== Thaumatin-like protein (VIT_02s0025g04230), Vitis vinifera ==

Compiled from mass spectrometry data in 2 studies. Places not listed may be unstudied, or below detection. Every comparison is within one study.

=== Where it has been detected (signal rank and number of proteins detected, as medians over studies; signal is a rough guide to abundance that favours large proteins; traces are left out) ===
* berry skin (Vitis vinifera with Vitis berlandieri with Vitis riparia) [no. 51 of 1000 (1 study)]
* berry skin [no. 140 of 1000 (1 study)]
* leaf petiole [no. 2700 of 3900 (1 study)]